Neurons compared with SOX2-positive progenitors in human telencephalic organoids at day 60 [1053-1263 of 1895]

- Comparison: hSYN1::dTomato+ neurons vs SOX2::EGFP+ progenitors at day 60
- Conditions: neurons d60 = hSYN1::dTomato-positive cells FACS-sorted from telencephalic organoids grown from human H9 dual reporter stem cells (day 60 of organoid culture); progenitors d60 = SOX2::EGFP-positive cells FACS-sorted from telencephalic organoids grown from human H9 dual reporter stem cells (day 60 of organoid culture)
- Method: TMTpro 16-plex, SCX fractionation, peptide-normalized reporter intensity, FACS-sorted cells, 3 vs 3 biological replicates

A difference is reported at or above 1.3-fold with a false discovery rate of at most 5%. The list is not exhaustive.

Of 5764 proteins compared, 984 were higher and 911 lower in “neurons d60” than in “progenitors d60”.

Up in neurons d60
Gene	Fold change	Same direction in	q
HSD17B10	1.5-fold	3/3	0.0005
OPA3	1.5-fold	3/3	0.002
SNX30	1.5-fold	3/3	0.01
RIPOR1	1.5-fold	3/3	0.003
PAFAH1B3	1.5-fold	3/3	0.0005
TRIM32	1.5-fold	3/3	0.005
MAPRE2	1.5-fold	3/3	0.001
FHIP1B	1.5-fold	3/3	0.006
SDF2	1.5-fold	3/3	0.002
TRMT10C	1.5-fold	3/3	0.0004
SAMHD1	1.5-fold	3/3	0.0005
MAST1	1.5-fold	3/3	0.005
NDUFB11	1.5-fold	3/3	0.001
NDUFC2	1.5-fold	3/3	0.0004
NPTXR	1.5-fold	3/3	0.04
PPDPF	1.5-fold	3/3	0.002
DHPS	1.5-fold	3/3	0.002
ELAPOR2	1.5-fold	3/3	0.008
RHOT1	1.5-fold	3/3	0.0009
TIMM8A	1.5-fold	3/3	0.003
ARMC1	1.5-fold	3/3	0.0005
USP15	1.5-fold	3/3	0.001
ATP5PD	1.5-fold	3/3	0.0009
ACTR3	1.5-fold	3/3	0.0008
STAU2	1.5-fold	3/3	0.0008
KIAA1191	1.5-fold	3/3	0.005
TIGD1	1.5-fold	3/3	0.005
CLIP2	1.5-fold	3/3	0.0009
EXOG	1.5-fold	3/3	0.001
SUB1	1.5-fold	3/3	0.002
LETMD1	1.5-fold	3/3	0.05
YWHAB	1.5-fold	3/3	0.003
NDUFV1	1.5-fold	3/3	0.0007
STARD7	1.5-fold	3/3	0.003
JUN	1.5-fold	3/3	0.03
PFN2	1.5-fold	3/3	0.0004
FAM177A1	1.5-fold	3/3	0.003
TMEM70	1.5-fold	3/3	0.005
RHBDD2	1.5-fold	3/3	0.001
PIP4K2B	1.5-fold	3/3	0.001
DICER1	1.5-fold	3/3	0.003
COPRS	1.5-fold	3/3	0.003
NDUFS1	1.5-fold	3/3	0.001
PRKX	1.5-fold	3/3	0.02
NFU1	1.5-fold	3/3	0.0007
JPT1	1.5-fold	3/3	0.0005
ATP5MJ	1.5-fold	3/3	0.0009
WDR13	1.5-fold	3/3	0.003
PPFIA2	1.5-fold	3/3	0.006
PCMT1	1.5-fold	3/3	0.0007
LMTK2	1.5-fold	3/3	0.02
CBS	1.5-fold	3/3	0.002
NDUFS7	1.5-fold	3/3	0.0008
NFS1	1.5-fold	3/3	0.02
KLC2	1.5-fold	3/3	0.0006
ADRA2A	1.5-fold	3/3	0.02
FXR2	1.5-fold	3/3	0.0009
LSM14B	1.5-fold	3/3	0.002
ASB6	1.5-fold	3/3	0.008
MEX3A	1.5-fold	3/3	0.002
AASDHPPT	1.5-fold	3/3	0.0004
PPP1R14B	1.5-fold	3/3	0.001
MACO1	1.5-fold	3/3	0.002
PHF14	1.5-fold	3/3	0.001
MLYCD	1.5-fold	3/3	0.01
ATP5F1C	1.5-fold	3/3	0.0008
FHIP2A	1.5-fold	3/3	0.005
EBF3	1.5-fold	3/3	0.009
YWHAZ	1.5-fold	3/3	0.002
ERC1	1.5-fold	3/3	0.006
MRPS24	1.5-fold	3/3	0.002
WDR44	1.5-fold	3/3	0.0009
APOO	1.5-fold	3/3	0.0007
IGF2R	1.4-fold	3/3	0.003
SH3BP4	1.4-fold	3/3	0.008
NDUFA9	1.4-fold	3/3	0.0007
GSK3B	1.4-fold	3/3	0.0007
KBTBD2	1.4-fold	3/3	0.005
RAB2B	1.4-fold	3/3	0.001
MLLT3	1.4-fold	3/3	0.006
SCARB2	1.4-fold	3/3	0.0009
TIMMDC1	1.4-fold	3/3	0.002
WDR7	1.4-fold	3/3	0.01
MDH2	1.4-fold	3/3	0.0005
ITSN1	1.4-fold	3/3	0.003
NDUFA11	1.4-fold	3/3	0.0007
MTIF3	1.4-fold	3/3	0.001
PREPL	1.4-fold	3/3	0.001
NDUFB7	1.4-fold	3/3	0.0008
HMGN4	1.4-fold	3/3	0.01
PPCS	1.4-fold	3/3	0.0007
MFF	1.4-fold	3/3	0.001
NDUFV2	1.4-fold	3/3	0.001
FTO	1.4-fold	3/3	0.001
TMEM161B	1.4-fold	3/3	0.007
UVSSA	1.4-fold	3/3	0.01
ATP5MG	1.4-fold	3/3	0.003
HEBP2	1.4-fold	3/3	0.001
DOP1B	1.4-fold	3/3	0.009
MARK1	1.4-fold	3/3	0.004
PLIN2	1.4-fold	3/3	0.03
GNE	1.4-fold	3/3	0.004
MARS2	1.4-fold	3/3	0.004
ARFIP2	1.4-fold	3/3	0.004
HECTD4	1.4-fold	3/3	0.01

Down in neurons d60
Gene	Fold change	Same direction in	q
VRK3	1.5-fold	3/3	0.004
ZDHHC13	1.5-fold	3/3	0.002
DCAF16	1.5-fold	3/3	0.006
CTNNB1	1.5-fold	3/3	0.0008
CYFIP1	1.5-fold	3/3	0.001
MYO1B	1.5-fold	3/3	0.0009
TOE1	1.5-fold	3/3	0.001
RAP1B	1.5-fold	3/3	0.03
RPA2	1.5-fold	3/3	0.002
IPO5	1.5-fold	3/3	0.0004
ELP4	1.5-fold	3/3	0.002
NOC3L	1.5-fold	3/3	0.002
SELENON	1.5-fold	3/3	0.003
UTRN	1.5-fold	3/3	0.04
PAG1	1.5-fold	3/3	0.03
TP53I3	1.5-fold	3/3	0.002
PCM1	1.5-fold	3/3	0.002
ESYT1	1.5-fold	3/3	0.002
SUV39H2	1.5-fold	3/3	0.008
DERA	1.5-fold	3/3	0.0008
ADSS2	1.5-fold	3/3	0.003
UNC45A	1.5-fold	3/3	0.001
NHLRC2	1.5-fold	3/3	0.0005
TXNDC5	1.5-fold	3/3	0.0009
RCOR2	1.5-fold	3/3	0.0007
QSER1	1.5-fold	3/3	0.008
LNPEP	1.5-fold	3/3	0.005
GLTP	1.5-fold	3/3	0.002
GPS2	1.5-fold	3/3	0.0006
SAAL1	1.5-fold	3/3	0.0008
ALDH6A1	1.5-fold	3/3	0.0007
MGMT	1.5-fold	3/3	0.001
LGALS3BP	1.5-fold	3/3	0.002
ERLIN2	1.5-fold	3/3	0.0004
EPB41	1.5-fold	3/3	0.001
NT5C	1.5-fold	3/3	0.005
PEX19	1.5-fold	3/3	0.002
DNAJB1	1.5-fold	3/3	0.0004
NUB1	1.5-fold	3/3	0.008
EZR	1.5-fold	3/3	0.002
PGM3	1.5-fold	3/3	0.002
PSIP1	1.5-fold	3/3	0.0008
ACBD5	1.5-fold	3/3	0.007
CELSR2	1.5-fold	3/3	0.02
PLOD3	1.5-fold	3/3	0.002
CDK4	1.5-fold	3/3	0.005
RAD50	1.5-fold	3/3	0.0005
NUP210	1.5-fold	3/3	0.001
MIER1	1.5-fold	3/3	0.006
ACADVL	1.5-fold	3/3	0.001
POLE3	1.5-fold	3/3	0.0007
GRB10	1.5-fold	3/3	0.01
MANBAL	1.5-fold	3/3	0.002
NBN	1.5-fold	3/3	0.003
TTC39C	1.5-fold	3/3	0.007
INSM1	1.5-fold	3/3	0.008
CHD1	1.5-fold	3/3	0.002
FHOD3	1.5-fold	3/3	0.004
TSR1	1.5-fold	3/3	0.001
H6PD	1.5-fold	3/3	0.002
TBL1XR1	1.5-fold	3/3	0.001
SH3BP5L	1.5-fold	3/3	0.01
JADE1	1.5-fold	3/3	0.02
H1-3	1.5-fold	3/3	0.003
AP3B1	1.5-fold	3/3	0.002
PLIN3	1.5-fold	3/3	0.001
TSEN34	1.5-fold	3/3	0.005
PDLIM4	1.5-fold	3/3	0.001
TBL2	1.5-fold	3/3	0.0008
RAP2B	1.5-fold	3/3	0.02
LRBA	1.5-fold	3/3	0.006
ARFIP1	1.5-fold	3/3	0.004
PXMP2	1.5-fold	3/3	0.02
FYN	1.5-fold	3/3	0.02
ZNF280C	1.5-fold	3/3	0.004
RAB8A	1.5-fold	3/3	0.001
NAA16	1.5-fold	3/3	0.005
GOLIM4	1.5-fold	3/3	0.001
MYCBP	1.5-fold	3/3	0.008
NUDCD2	1.5-fold	3/3	0.002
MAML1	1.5-fold	3/3	0.03
CAPN2	1.5-fold	3/3	0.0008
CYP2U1	1.5-fold	3/3	0.006
UTP23	1.5-fold	3/3	0.001
SORBS1	1.5-fold	3/3	0.001
NFATC2IP	1.5-fold	3/3	0.003
EIF2AK2	1.5-fold	3/3	0.002
MAPK8IP1	1.5-fold	3/3	0.04
CDAN1	1.5-fold	3/3	0.01
EMX1	1.5-fold	3/3	0.004
SYNE2	1.5-fold	3/3	0.0005
TMEM263	1.5-fold	3/3	0.007
ITGAV	1.5-fold	3/3	0.01
UFL1	1.5-fold	3/3	0.0006
SS18	1.5-fold	3/3	0.001
ILK	1.5-fold	3/3	0.002
RHOC	1.5-fold	3/3	0.03
IDI1	1.5-fold	3/3	0.006
NCALD	1.5-fold	3/3	0.002
KCTD15	1.5-fold	3/3	0.001
LIN9	1.5-fold	3/3	0.01
NEDD4	1.5-fold	3/3	0.007
ANKHD1	1.5-fold	3/3	0.004
LIMS1	1.5-fold	3/3	0.004
IPO8	1.5-fold	3/3	0.002
ACTR3B	1.5-fold	3/3	0.0008